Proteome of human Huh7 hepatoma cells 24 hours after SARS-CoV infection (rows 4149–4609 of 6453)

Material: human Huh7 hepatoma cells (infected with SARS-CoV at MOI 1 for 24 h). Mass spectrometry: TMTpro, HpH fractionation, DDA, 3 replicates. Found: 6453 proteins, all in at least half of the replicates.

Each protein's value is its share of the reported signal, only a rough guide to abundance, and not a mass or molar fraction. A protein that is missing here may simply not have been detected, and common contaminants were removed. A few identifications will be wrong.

ESS2 (Splicing factor ESS-2 homolog): 24 ppm; TSSC4 (U5 small nuclear ribonucleoprotein TSSC4): 24 ppm; AP2S1 (AP-2 complex subunit sigma): 24 ppm; SNX15 (Sorting nexin-15): 24 ppm; ZNF592 (Zinc finger protein 592): 24 ppm; SNX7 (Sorting nexin-7): 24 ppm; SHROOM2 (Protein Shroom2): 24 ppm; BTN2A1 (Butyrophilin subfamily 2 member A1): 24 ppm; MED16 (Mediator of RNA polymerase II transcription subunit 16): 24 ppm; EXD2 (Exonuclease 3'-5' domain-containing protein 2): 24 ppm; DUS3L (tRNA-dihydrouridine(47) synthase [NAD(P)(+)]-like): 24 ppm; AMACR (Alpha-methylacyl-CoA racemase): 24 ppm; PDP2 ([Pyruvate dehydrogenase [acetyl-transferring]]-phosphatase 2, mitochondrial): 24 ppm; OCLN (Occludin): 24 ppm; MED1 (Mediator of RNA polymerase II transcription subunit 1): 24 ppm; TMUB2 (Transmembrane and ubiquitin-like domain-containing protein 2): 24 ppm; MYL6B (Myosin light chain 6B): 24 ppm; TRAPPC6B (Trafficking protein particle complex subunit 6B): 24 ppm; XXYLT1 (Xyloside xylosyltransferase 1): 24 ppm; DNM3 (Dynamin-3): 24 ppm; CCNK (Cyclin-K): 24 ppm; ALG6 (Dolichyl pyrophosphate Man9GlcNAc2 alpha-1,3-glucosyltransferase): 24 ppm; SCAMP4 (Secretory carrier-associated membrane protein 4): 24 ppm; RABGEF1 (Rab5 GDP/GTP exchange factor): 24 ppm; STX16 (Syntaxin-16): 24 ppm; CMBL (Carboxymethylenebutenolidase homolog): 24 ppm; PAXX (Protein PAXX): 24 ppm; FUT8 (Alpha-(1,6)-fucosyltransferase): 24 ppm; KDM4A (Lysine-specific demethylase 4A): 24 ppm.
EFR3A (Protein EFR3 homolog A): 24 ppm; MED12 (Mediator of RNA polymerase II transcription subunit 12): 24 ppm; TCEAL4 (Transcription elongation factor A protein-like 4): 24 ppm; TMX4 (Thioredoxin-related transmembrane protein 4): 24 ppm; SLC25A19 (Mitochondrial thiamine pyrophosphate carrier): 24 ppm; NEDD4 (E3 ubiquitin-protein ligase NEDD4): 24 ppm; COQ3 (Ubiquinone biosynthesis O-methyltransferase, mitochondrial): 24 ppm; EMC4 (ER membrane protein complex subunit 4): 24 ppm; CAVIN1 (Caveolae-associated protein 1): 24 ppm; RBIS (Ribosomal biogenesis factor): 24 ppm; SRGAP2 (SLIT-ROBO Rho GTPase-activating protein 2): 24 ppm; CLDND1 (Claudin domain-containing protein 1): 24 ppm; ZBTB10 (Zinc finger and BTB domain-containing protein 10): 24 ppm; RABAC1 (Prenylated Rab acceptor protein 1): 24 ppm; C11orf98 (Uncharacterized protein C11orf98): 24 ppm; TRMT1 (tRNA (guanine(26)-N(2))-dimethyltransferase): 23 ppm; C1D (Nuclear nucleic acid-binding protein C1D): 23 ppm; ARHGAP12 (Rho GTPase-activating protein 12): 23 ppm; INTS14 (Integrator complex subunit 14): 23 ppm; TSR2 (Pre-rRNA-processing protein TSR2 homolog): 23 ppm; TOMM22 (Mitochondrial import receptor subunit TOM22 homolog): 23 ppm; CCNYL1 (Cyclin-Y-like protein 1): 23 ppm; PLEKHG3 (Pleckstrin homology domain-containing family G member 3): 23 ppm; AGA (N(4)-(beta-N-acetylglucosaminyl)-L-asparaginase): 23 ppm; WDR89 (WD repeat-containing protein 89): 23 ppm; CERS1 (Ceramide synthase 1): 23 ppm; DLGAP5 (Disks large-associated protein 5): 23 ppm; MMTAG2 (Multiple myeloma tumor-associated protein 2): 23 ppm; SFT2D3 (Vesicle transport protein SFT2C): 23 ppm.
ZDHHC20 (Palmitoyltransferase ZDHHC20): 23 ppm; TTC9C (Tetratricopeptide repeat protein 9C): 23 ppm; SMG9 (Nonsense-mediated mRNA decay factor SMG9): 23 ppm; CHMP6 (Charged multivesicular body protein 6): 23 ppm; NUDCD2 (NudC domain-containing protein 2): 23 ppm; ACTR6 (Actin-related protein 6): 23 ppm; PNPLA2 (Patatin-like phospholipase domain-containing protein 2): 23 ppm; FAM83D (Protein FAM83D): 23 ppm; SPRYD7 (SPRY domain-containing protein 7): 23 ppm; CCDC117 (Coiled-coil domain-containing protein 117): 23 ppm; CBX4 (E3 SUMO-protein ligase CBX4): 23 ppm; TAF4 (Transcription initiation factor TFIID subunit 4): 23 ppm; STK11IP (Serine/threonine-protein kinase 11-interacting protein): 23 ppm; EDEM2 (ER degradation-enhancing alpha-mannosidase-like protein 2): 23 ppm; INTS12 (Integrator complex subunit 12): 23 ppm; RALBP1 (RalA-binding protein 1): 23 ppm; P3H3 (Prolyl 3-hydroxylase 3): 23 ppm; GLRX (Glutaredoxin-1): 23 ppm; SLC7A5 (Large neutral amino acids transporter small subunit 1): 23 ppm; RETREG3 (Reticulophagy regulator 3): 23 ppm; CLCN5 (H(+)/Cl(-) exchange transporter 5): 23 ppm; PCDHB3 (Protocadherin beta-3): 23 ppm; MRPL2 (Large ribosomal subunit protein uL2m): 23 ppm; MPI (Mannose-6-phosphate isomerase): 23 ppm; PDZD8 (PDZ domain-containing protein 8): 23 ppm; TYRO3 (Tyrosine-protein kinase receptor TYRO3): 23 ppm; DCUN1D5 (DCN1-like protein 5): 23 ppm; POLR3E (DNA-directed RNA polymerase III subunit RPC5): 23 ppm; CEBPB (CCAAT/enhancer-binding protein beta): 23 ppm.
RBM4 (RNA-binding protein 4): 23 ppm; BMP2K (BMP-2-inducible protein kinase): 23 ppm; MACROH2A2 (Core histone macro-H2A.2): 23 ppm; SLC19A1 (Reduced folate transporter): 23 ppm; GPS2 (G protein pathway suppressor 2): 23 ppm; CEP43 (Centrosomal protein 43): 23 ppm; MLF2 (Myeloid leukemia factor 2): 23 ppm; S100A9 (Protein S100-A9): 23 ppm; MYLK (Myosin light chain kinase, smooth muscle): 23 ppm; IRF2BPL (Probable E3 ubiquitin-protein ligase IRF2BPL): 23 ppm; METTL1 (tRNA (guanine-N(7)-)-methyltransferase): 23 ppm; TMEM223 (Transmembrane protein 223): 23 ppm; C8orf33 (UPF0488 protein C8orf33): 23 ppm; DPYD (Dihydropyrimidine dehydrogenase [NADP(+)]): 23 ppm; ANAPC2 (Anaphase-promoting complex subunit 2): 22 ppm; PDE3B (cGMP-inhibited 3',5'-cyclic phosphodiesterase 3B): 22 ppm; TMEM167B (Protein kish-B): 22 ppm; NAT14 (Probable N-acetyltransferase 14): 22 ppm; CFI (Complement factor I): 22 ppm; DDX31 (ATP-dependent DNA helicase DDX31): 22 ppm; NR2F6 (Nuclear receptor subfamily 2 group F member 6): 22 ppm; GAN (Gigaxonin): 22 ppm; CRELD1 (Protein disulfide isomerase CRELD1): 22 ppm; MRPL51 (Large ribosomal subunit protein mL51): 22 ppm; LOX (Protein-lysine 6-oxidase): 22 ppm; SLC39A10 (Zinc transporter ZIP10): 22 ppm; SLC6A11 (Sodium- and chloride-dependent GABA transporter 3): 22 ppm; DHDDS (Dehydrodolichyl diphosphate synthase complex subunit DHDDS): 22 ppm; ARL2 (ADP-ribosylation factor-like protein 2): 22 ppm.
TAOK2 (Serine/threonine-protein kinase TAO2): 22 ppm; MCAM (Cell surface glycoprotein MUC18): 22 ppm; COMMD3 (COMM domain-containing protein 3): 22 ppm; SMG1 (Serine/threonine-protein kinase SMG1): 22 ppm; NDE1 (Nuclear distribution protein nudE homolog 1): 22 ppm; ARID3B (AT-rich interactive domain-containing protein 3B): 22 ppm; ZDHHC3 (Palmitoyltransferase ZDHHC3): 22 ppm; WDR91 (WD repeat-containing protein 91): 22 ppm; PPP1CA (Serine/threonine-protein phosphatase PP1-alpha catalytic subunit): 22 ppm; MTMR14 (Phosphatidylinositol-3,5-bisphosphate 3-phosphatase MTMR14): 22 ppm; DNASE2 (Deoxyribonuclease-2-alpha): 22 ppm; GIT1 (ARF GTPase-activating protein GIT1): 22 ppm; ELL (RNA polymerase II elongation factor ELL): 22 ppm; EZH2 (Histone-lysine N-methyltransferase EZH2): 22 ppm; ELP6 (Elongator complex protein 6): 22 ppm; UBR2 (E3 ubiquitin-protein ligase UBR2): 22 ppm; NCOA6 (Nuclear receptor coactivator 6): 22 ppm; RSPRY1 (RING finger and SPRY domain-containing protein 1): 22 ppm; ESPN (Espin): 22 ppm; FLCN (Folliculin): 22 ppm; WDR59 (GATOR2 complex protein WDR59): 22 ppm; UBP1 (Upstream-binding protein 1): 22 ppm; CHD3 (Chromodomain-helicase-DNA-binding protein 3): 22 ppm; SRA1 (Steroid receptor RNA activator 1): 22 ppm; PAWR (PRKC apoptosis WT1 regulator protein): 22 ppm; SARAF (Store-operated calcium entry-associated regulatory factor): 22 ppm; MAP2K4 (Dual specificity mitogen-activated protein kinase kinase 4): 22 ppm; MYO1A (Unconventional myosin-Ia): 22 ppm; RRAS (Ras-related protein R-Ras): 22 ppm.
HGH1 (Protein HGH1 homolog): 22 ppm; CTU2 (Cytoplasmic tRNA 2-thiolation protein 2): 22 ppm; FLYWCH2 (FLYWCH family member 2): 22 ppm; WBP4 (WW domain-binding protein 4): 22 ppm; CHST14 (Carbohydrate sulfotransferase 14): 22 ppm; MTG1 (Mitochondrial ribosome-associated GTPase 1): 22 ppm; RAB3D (Ras-related protein Rab-3D): 22 ppm; TP53BP2 (Apoptosis-stimulating of p53 protein 2): 22 ppm; TTC38 (Tetratricopeptide repeat protein 38): 22 ppm; MTG2 (Mitochondrial ribosome-associated GTPase 2): 22 ppm; CENPB (Major centromere autoantigen B): 22 ppm; MRPS33 (Small ribosomal subunit protein mS33): 22 ppm; LRSAM1 (E3 ubiquitin-protein ligase LRSAM1): 22 ppm; WWP2 (NEDD4-like E3 ubiquitin-protein ligase WWP2): 22 ppm; STK38 (Serine/threonine-protein kinase 38): 22 ppm; SNX17 (Sorting nexin-17): 22 ppm; MSH3 (DNA mismatch repair protein Msh3): 22 ppm; FCGRT (IgG receptor FcRn large subunit p51): 22 ppm; POMK (Protein O-mannose kinase): 22 ppm; ZFYVE9 (Zinc finger FYVE domain-containing protein 9): 22 ppm; RAB29 (Ras-related protein Rab-7L1): 22 ppm; TRABD (TraB domain-containing protein): 22 ppm; NTMT1 (N-terminal Xaa-Pro-Lys N-methyltransferase 1): 22 ppm; NHSL1 (NHS-like protein 1): 22 ppm; ARVCF (Splicing regulator ARVCF): 22 ppm; CTDSPL2 (CTD small phosphatase-like protein 2): 22 ppm; MED6 (Mediator of RNA polymerase II transcription subunit 6): 22 ppm; SLC25A44 (Solute carrier family 25 member 44): 22 ppm; APIP (Methylthioribulose-1-phosphate dehydratase): 22 ppm.
PPP4R2 (Serine/threonine-protein phosphatase 4 regulatory subunit 2): 22 ppm; MNAT1 (CDK-activating kinase assembly factor MAT1): 22 ppm; VMA12 (Vacuolar ATPase assembly protein VMA12): 22 ppm; CCDC59 (Thyroid transcription factor 1-associated protein 26): 22 ppm; LDAH (Lipid droplet-associated hydrolase): 22 ppm; NAA16 (N-alpha-acetyltransferase 16, NatA auxiliary subunit): 21 ppm; FOXP4 (Forkhead box protein P4): 21 ppm; GCAT (2-amino-3-ketobutyrate coenzyme A ligase, mitochondrial): 21 ppm; EIF2D (Eukaryotic translation initiation factor 2D): 21 ppm; USP27X (Ubiquitin carboxyl-terminal hydrolase 27): 21 ppm; KLHL7 (Kelch-like protein 7): 21 ppm; GGA2 (ADP-ribosylation factor-binding protein GGA2): 21 ppm; SNX32 (Sorting nexin-32): 21 ppm; SLC25A6 (ADP/ATP translocase 3): 21 ppm; TENT4B (Terminal nucleotidyltransferase 4B): 21 ppm; MED27 (Mediator of RNA polymerase II transcription subunit 27): 21 ppm; PPP1R9A (Neurabin-1): 21 ppm; APAF1 (Apoptotic protease-activating factor 1): 21 ppm; ITPR3 (Inositol 1,4,5-trisphosphate-gated calcium channel ITPR3): 21 ppm; SLAIN2 (SLAIN motif-containing protein 2): 21 ppm; GRPEL2 (GrpE protein homolog 2, mitochondrial): 21 ppm; NME4 (Nucleoside diphosphate kinase, mitochondrial): 21 ppm; SMAP1 (Stromal membrane-associated protein 1): 21 ppm; PIP5K1A (Phosphatidylinositol 4-phosphate 5-kinase type-1 alpha): 21 ppm; SMPDL3A (Cyclic GMP-AMP phosphodiesterase SMPDL3A): 21 ppm; STIM2 (Stromal interaction molecule 2): 21 ppm; TMEM115 (Transmembrane protein 115): 21 ppm; ATAD2B (ATPase family AAA domain-containing protein 2B): 21 ppm; SEPTIN8 (Septin-8): 21 ppm.
ZFC3H1 (Zinc finger C3H1 domain-containing protein): 21 ppm; TRIM69 (E3 ubiquitin-protein ligase TRIM69): 21 ppm; PCGF6 (Polycomb group RING finger protein 6): 21 ppm; ZNF644 (Zinc finger protein 644): 21 ppm; CSNK1D (Casein kinase I isoform delta): 21 ppm; MTO1 (5-taurinomethyluridine-[tRNA] synthase subunit MTO1, mitochondrial): 21 ppm; MLH1 (DNA mismatch repair protein Mlh1): 21 ppm; UQCRH (Cytochrome b-c1 complex subunit 6, mitochondrial): 21 ppm; HAUS8 (HAUS augmin-like complex subunit 8): 21 ppm; LNPEP (Leucyl-cystinyl aminopeptidase): 21 ppm; TBC1D9B (TBC1 domain family member 9B): 21 ppm; LMTK2 (Serine/threonine-protein kinase LMTK2): 21 ppm; KIF15 (Kinesin-like protein KIF15): 21 ppm; CASP2 (Caspase-2): 21 ppm; CTSH (Pro-cathepsin H): 21 ppm; OSBPL2 (Oxysterol-binding protein-related protein 2): 21 ppm; SLC12A9 (Solute carrier family 12 member 9): 21 ppm; GPAM (Glycerol-3-phosphate acyltransferase 1, mitochondrial): 21 ppm; POLR1G (DNA-directed RNA polymerase I subunit RPA34): 21 ppm; BRD8 (Bromodomain-containing protein 8): 21 ppm; CBFB (Core-binding factor subunit beta): 21 ppm; EFNA1 (Ephrin-A1): 21 ppm; ASRGL1 (Isoaspartyl peptidase/L-asparaginase): 21 ppm; PDE4DIP (Myomegalin): 21 ppm; ZDHHC17 (Palmitoyltransferase ZDHHC17): 21 ppm; MRM1 (rRNA methyltransferase 1, mitochondrial): 21 ppm; UPP1 (Uridine phosphorylase 1): 21 ppm; PANK4 (4'-phosphopantetheine phosphatase): 21 ppm; WASF2 (Actin-binding protein WASF2): 21 ppm.
NFATC2 (Nuclear factor of activated T-cells, cytoplasmic 2): 21 ppm; GFPT2 (Glutamine--fructose-6-phosphate aminotransferase [isomerizing] 2): 21 ppm; ITCH (E3 ubiquitin-protein ligase Itchy homolog): 21 ppm; RNF214 (RING finger protein 214): 21 ppm; TRMT10A (tRNA methyltransferase 10 homolog A): 21 ppm; UBAC2 (Ubiquitin-associated domain-containing protein 2): 21 ppm; EEF1AKMT4 (EEF1A lysine methyltransferase 4): 21 ppm; KHDC4 (KH homology domain-containing protein 4): 21 ppm; ATR (Serine/threonine-protein kinase ATR): 20 ppm; KMT2B (Histone-lysine N-methyltransferase 2B): 20 ppm; TSPO (Translocator protein): 20 ppm; SPG7 (Mitochondrial inner membrane m-AAA protease component paraplegin): 20 ppm; PRPF18 (Pre-mRNA-splicing factor 18): 20 ppm; SMARCD3 (SWI/SNF-related matrix-associated actin-dependent regulator of chromatin subfamily D member 3): 20 ppm; CTDP1 (RNA polymerase II subunit A C-terminal domain phosphatase): 20 ppm; INPP5A (Inositol polyphosphate-5-phosphatase A): 20 ppm; GSE1 (Genetic suppressor element 1): 20 ppm; REEP4 (Receptor expression-enhancing protein 4): 20 ppm; TAPT1 (Transmembrane anterior posterior transformation protein 1 homolog): 20 ppm; VPS4B (Vacuolar protein sorting-associated protein 4B): 20 ppm; CCNA2 (Cyclin-A2): 20 ppm; MPZL2 (Myelin protein zero-like protein 2): 20 ppm; SAAL1 (Protein SAAL1): 20 ppm; CTSL (Procathepsin L): 20 ppm; TMEM259 (Membralin): 20 ppm; GALT (Galactose-1-phosphate uridylyltransferase): 20 ppm; CWF19L2 (CWF19-like protein 2): 20 ppm; AP1AR (AP-1 complex-associated regulatory protein): 20 ppm; DERPC (Decreased expression in renal and prostate cancer protein): 20 ppm.
IGF2 (Insulin-like growth factor 2): 20 ppm; GALNT4 (Polypeptide N-acetylgalactosaminyltransferase 4): 20 ppm; DDHD2 (Triacylglycerol hydrolase DDHD2): 20 ppm; GPX4 (Phospholipid hydroperoxide glutathione peroxidase GPX4): 20 ppm; LCP1 (Plastin-2): 20 ppm; DHX57 (Putative ATP-dependent RNA helicase DHX57): 20 ppm; TOMM40L (Mitochondrial import receptor subunit TOM40B): 20 ppm; MAP3K20 (Mitogen-activated protein kinase kinase kinase 20): 20 ppm; RPTOR (Regulatory-associated protein of mTOR): 20 ppm; ZNF66 (Zinc finger protein 66): 20 ppm; ABCA1 (Phospholipid-transporting ATPase ABCA1): 20 ppm; GINS1 (DNA replication complex GINS protein PSF1): 20 ppm; UBQLN4 (Ubiquilin-4): 20 ppm; DNA2 (DNA replication ATP-dependent helicase/nuclease DNA2): 20 ppm; DOHH (Deoxyhypusine hydroxylase): 20 ppm; GPC6 (Glypican-6): 20 ppm; AGTRAP (Type-1 angiotensin II receptor-associated protein): 20 ppm; MAT1A (S-adenosylmethionine synthase isoform type-1): 20 ppm; NXN (Nucleoredoxin): 20 ppm; CD7 (T-cell antigen CD7): 20 ppm; PHKG2 (Phosphorylase b kinase gamma catalytic chain, liver/testis isoform): 20 ppm; PSMG3 (Proteasome assembly chaperone 3): 20 ppm; LPCAT1 (Lysophosphatidylcholine acyltransferase 1): 20 ppm; MCUR1 (Mitochondrial calcium uniporter regulator 1): 20 ppm; TXNDC11 (Thioredoxin domain-containing protein 11): 20 ppm; KDM1B (Lysine-specific histone demethylase 2): 20 ppm; AK6 (Adenylate kinase isoenzyme 6): 20 ppm; HEATR5B (HEAT repeat-containing protein 5B): 20 ppm; RRP36 (Ribosomal RNA processing protein 36 homolog): 20 ppm.
STX17 (Syntaxin-17): 20 ppm; ATG4B (Cysteine protease ATG4B): 20 ppm; PAFAH2 (Platelet-activating factor acetylhydrolase 2, cytoplasmic): 20 ppm; REPIN1 (DNA-binding protein REPIN1): 20 ppm; SORL1 (Sortilin-related receptor): 20 ppm; TAX1BP3 (Tax1-binding protein 3): 20 ppm; ARHGAP45 (Rho GTPase-activating protein 45): 20 ppm; SPG21 (Maspardin): 20 ppm; SURF1 (Surfeit locus protein 1): 20 ppm; JAG1 (Protein jagged-1): 20 ppm; MRPL17 (Large ribosomal subunit protein bL17m): 20 ppm; USP34 (Ubiquitin carboxyl-terminal hydrolase 34): 20 ppm; SYT7 (Synaptotagmin-7): 20 ppm; IGSF8 (Immunoglobulin superfamily member 8): 20 ppm; TSEN34 (tRNA-splicing endonuclease subunit Sen34): 20 ppm; C8orf82 (UPF0598 protein C8orf82): 20 ppm; CD151 (CD151 antigen): 20 ppm; EML2 (Echinoderm microtubule-associated protein-like 2): 20 ppm; ARHGEF12 (Rho guanine nucleotide exchange factor 12): 20 ppm; CCDC43 (Coiled-coil domain-containing protein 43): 20 ppm; B4GALT1 (Beta-1,4-galactosyltransferase 1): 19 ppm; DESI2 (Deubiquitinase DESI2): 19 ppm; EIF4E2 (Eukaryotic translation initiation factor 4E type 2): 19 ppm; MTIF3 (Translation initiation factor IF-3, mitochondrial): 19 ppm; PHF23 (PHD finger protein 23): 19 ppm; MPRIP (Myosin phosphatase Rho-interacting protein): 19 ppm; HAX1 (HCLS1-associated protein X-1): 19 ppm; ERCC3 (General transcription and DNA repair factor IIH helicase/translocase subunit XPB): 19 ppm; SDHD (Succinate dehydrogenase [ubiquinone] cytochrome b small subunit, mitochondrial): 19 ppm.
PCSK6 (Proprotein convertase subtilisin/kexin type 6): 19 ppm; DPY19L3 (Protein C-mannosyl-transferase DPY19L3): 19 ppm; RIOK2 (Serine/threonine-protein kinase RIO2): 19 ppm; MTERF3 (Transcription termination factor 3, mitochondrial): 19 ppm; MRPL14 (Large ribosomal subunit protein uL14m): 19 ppm; CES1P1 (Putative inactive carboxylesterase 4): 19 ppm; FCHO2 (F-BAR domain only protein 2): 19 ppm; PLEKHJ1 (Pleckstrin homology domain-containing family J member 1): 19 ppm; TUBA1C (Tubulin alpha-1C chain): 19 ppm; ACTBL2 (Beta-actin-like protein 2): 19 ppm; TMEM41A (Transmembrane protein 41A): 19 ppm; PRPF38A (Pre-mRNA-splicing factor 38A): 19 ppm; ALPI (Intestinal-type alkaline phosphatase): 19 ppm; BCORL1 (BCL-6 corepressor-like protein 1): 19 ppm; SPNS1 (Protein spinster homolog 1): 19 ppm; CRACD (Capping protein-inhibiting regulator of actin dynamics): 19 ppm; FUCA1 (Tissue alpha-L-fucosidase): 19 ppm; DDX19B (ATP-dependent RNA helicase DDX19B): 19 ppm; FTSJ1 (tRNA (cytidine(32)/guanosine(34)-2'-O)-methyltransferase): 19 ppm; EEF2K (Eukaryotic elongation factor 2 kinase): 19 ppm; DHX35 (Probable ATP-dependent RNA helicase DHX35): 19 ppm; POLB (DNA polymerase beta): 19 ppm; NAT8 (N-acetyltransferase 8): 19 ppm; UBE2V1 (Ubiquitin-conjugating enzyme E2 variant 1): 19 ppm; PPP3R1 (Calcineurin subunit B type 1): 19 ppm; TANC1 (Protein TANC1): 19 ppm; PGPEP1 (Pyroglutamyl-peptidase 1): 19 ppm; PTPRA (Receptor-type tyrosine-protein phosphatase alpha): 19 ppm; MT-ND5 (NADH-ubiquinone oxidoreductase chain 5): 19 ppm.
PIGA (Phosphatidylinositol N-acetylglucosaminyltransferase subunit A): 19 ppm; ZNF217 (Zinc finger protein 217): 19 ppm; MAP3K4 (Mitogen-activated protein kinase kinase kinase 4): 19 ppm; HMMR (Hyaluronan mediated motility receptor): 19 ppm; SRBD1 (S1 RNA-binding domain-containing protein 1): 19 ppm; MOB2 (MOB kinase activator 2): 19 ppm; USP13 (Ubiquitin carboxyl-terminal hydrolase 13): 19 ppm; DNAJB9 (DnaJ homolog subfamily B member 9): 19 ppm; DCAF11 (DDB1- and CUL4-associated factor 11): 19 ppm; PRKRIP1 (PRKR-interacting protein 1): 19 ppm; PEX13 (Peroxisomal membrane protein PEX13): 19 ppm; FN3K (Fructosamine-3-kinase): 19 ppm; UHRF2 (E3 ubiquitin-protein ligase UHRF2): 19 ppm; OXCT1 (Succinyl-CoA:3-ketoacid coenzyme A transferase 1, mitochondrial): 19 ppm; LGALS3BP (Galectin-3-binding protein): 19 ppm; GLIPR2 (Golgi-associated plant pathogenesis-related protein 1): 19 ppm; HERPUD1 (Homocysteine-responsive endoplasmic reticulum-resident ubiquitin-like domain member 1 protein): 19 ppm; ERRFI1 (ERBB receptor feedback inhibitor 1): 19 ppm; MBD2 (Methyl-CpG-binding domain protein 2): 19 ppm; ZCCHC4 (rRNA N(6)-adenosine-methyltransferase ZCCHC4): 19 ppm; CDIPT (CDP-diacylglycerol--inositol 3-phosphatidyltransferase): 19 ppm; ITM2C (Integral membrane protein 2C): 19 ppm; PHF1 (PHD finger protein 1): 19 ppm; YPEL5 (Protein yippee-like 5): 19 ppm; POLR3C (DNA-directed RNA polymerase III subunit RPC3): 19 ppm; UCK2 (Uridine-cytidine kinase 2): 19 ppm; ACTR1B (Beta-centractin): 19 ppm; DPAGT1 (UDP-N-acetylglucosamine--dolichyl-phosphate N-acetylglucosaminephosphotransferase): 18 ppm; ZNF516 (Zinc finger protein 516): 18 ppm.
SNX8 (Sorting nexin-8): 18 ppm; TCIRG1 (V-type proton ATPase 116 kDa subunit a 3): 18 ppm; BRDT (Bromodomain testis-specific protein): 18 ppm; ERO1B (ERO1-like protein beta): 18 ppm; POLR1D (DNA-directed RNA polymerases I and III subunit RPAC2): 18 ppm; COX18 (Cytochrome c oxidase assembly protein COX18, mitochondrial): 18 ppm; CDK19 (Cyclin-dependent kinase 19): 18 ppm; MTFR1 (Mitochondrial fission regulator 1): 18 ppm; UBR3 (E3 ubiquitin-protein ligase UBR3): 18 ppm; GSK3B (Glycogen synthase kinase-3 beta): 18 ppm; ERBB3 (Receptor tyrosine-protein kinase erbB-3): 18 ppm; PSEN1 (Presenilin-1): 18 ppm; ZCRB1 (Zinc finger CCHC-type and RNA-binding motif-containing protein 1): 18 ppm; TNFRSF10B (Tumor necrosis factor receptor superfamily member 10B): 18 ppm; JMJD1C (Probable JmjC domain-containing histone demethylation protein 2C): 18 ppm; TAF6L (TAF6-like RNA polymerase II p300/CBP-associated factor-associated factor 65 kDa subunit 6L): 18 ppm; INO80 (Chromatin-remodeling ATPase INO80): 18 ppm; PSMG1 (Proteasome assembly chaperone 1): 18 ppm; PIGG (GPI ethanolamine phosphate transferase 2, catalytic subunit): 18 ppm; GNA12 (Guanine nucleotide-binding protein subunit alpha-12): 18 ppm; ANAPC4 (Anaphase-promoting complex subunit 4): 18 ppm; GPCPD1 (Glycerophosphocholine phosphodiesterase GPCPD1): 18 ppm; NTS (Neurotensin/neuromedin N): 18 ppm; BECN1 (Beclin-1): 18 ppm; SLX9 (Ribosome biogenesis protein SLX9 homolog): 18 ppm; UNC119 (Protein unc-119 homolog A): 18 ppm; H1-4 (Histone H1.4): 18 ppm; GALNS (N-acetylgalactosamine-6-sulfatase): 18 ppm; RING1 (E3 ubiquitin-protein ligase RING1): 18 ppm.
MECP2 (Methyl-CpG-binding protein 2): 18 ppm; DNM1 (Dynamin-1): 18 ppm; NOMO1 (BOS complex subunit NOMO1): 18 ppm; DEGS1 (Sphingolipid delta(4)-desaturase DES1): 18 ppm; RCOR3 (REST corepressor 3): 18 ppm; HECTD4 (Probable E3 ubiquitin-protein ligase HECTD4): 18 ppm; BABAM2 (BRISC and BRCA1-A complex member 2): 18 ppm; 3a (ORF3a protein) from Severe acute respiratory syndrome coronavirus: 18 ppm; ZFPL1 (Zinc finger protein-like 1): 18 ppm; LRCH4 (Leucine-rich repeat and calponin homology domain-containing protein 4): 18 ppm; RALGAPA2 (Ral GTPase-activating protein subunit alpha-2): 18 ppm; TMEM68 (DGAT1/2-independent enzyme synthesizing storage lipids): 18 ppm; SMTN (Smoothelin): 18 ppm; FN3KRP (Ketosamine-3-kinase): 18 ppm; INTS2 (Integrator complex subunit 2): 18 ppm; UBE2T (Ubiquitin-conjugating enzyme E2 T): 18 ppm; LETMD1 (LETM1 domain-containing protein 1): 18 ppm; DR1 (Protein Dr1): 18 ppm; POLR3D (DNA-directed RNA polymerase III subunit RPC4): 18 ppm; LRIF1 (Ligand-dependent nuclear receptor-interacting factor 1): 18 ppm; SLC37A4 (Glucose-6-phosphate exchanger SLC37A4): 18 ppm; GLT8D1 (Glycosyltransferase 8 domain-containing protein 1): 18 ppm; RAI1 (Retinoic acid-induced protein 1): 18 ppm; TADA3 (Transcriptional adapter 3): 18 ppm; FMC1 (Protein FMC1 homolog): 18 ppm; MAPKAPK2 (MAP kinase-activated protein kinase 2): 18 ppm; SIRT5 (NAD-dependent protein deacylase sirtuin-5, mitochondrial): 18 ppm; SLC39A6 (Zinc transporter ZIP6): 18 ppm; NME7 (Nucleoside diphosphate kinase homolog 7): 18 ppm.
ARHGEF18 (Rho guanine nucleotide exchange factor 18): 18 ppm; GSTM2 (Glutathione S-transferase Mu 2): 18 ppm; STK4 (Serine/threonine-protein kinase 4): 18 ppm; OTUD7B (OTU domain-containing protein 7B): 18 ppm; RNF121 (E3 ubiquitin ligase RNF121): 18 ppm; PEX6 (Peroxisomal ATPase PEX6): 17 ppm; TBC1D2B (TBC1 domain family member 2B): 17 ppm; GNB1 (Guanine nucleotide-binding protein G(I)/G(S)/G(T) subunit beta-1): 17 ppm; STAT2 (Signal transducer and activator of transcription 2): 17 ppm; TPRG1L (Tumor protein p63-regulated gene 1-like protein): 17 ppm; PIK3R2 (Phosphatidylinositol 3-kinase regulatory subunit beta): 17 ppm; AKR1C2 (Aldo-keto reductase family 1 member C2): 17 ppm; UBE2V2 (Ubiquitin-conjugating enzyme E2 variant 2): 17 ppm; MRPS14 (Small ribosomal subunit protein uS14m): 17 ppm; ZNF280C (Zinc finger protein 280C): 17 ppm; ABHD15 (Protein ABHD15): 17 ppm; FHIP2A (FHF complex subunit HOOK interacting protein 2A): 17 ppm; SAMHD1 (Deoxynucleoside triphosphate triphosphohydrolase SAMHD1): 17 ppm; MRPL23 (Large ribosomal subunit protein uL23m): 17 ppm; VMP1 (Vacuole membrane protein 1): 17 ppm; ACOT11 (Acyl-coenzyme A thioesterase 11): 17 ppm; AKT1S1 (Proline-rich AKT1 substrate 1): 17 ppm; COMMD4 (COMM domain-containing protein 4): 17 ppm; MAP4K5 (Mitogen-activated protein kinase kinase kinase kinase 5): 17 ppm; C19orf47 (Uncharacterized protein C19orf47): 17 ppm; P3H4 (Endoplasmic reticulum protein SC65): 17 ppm.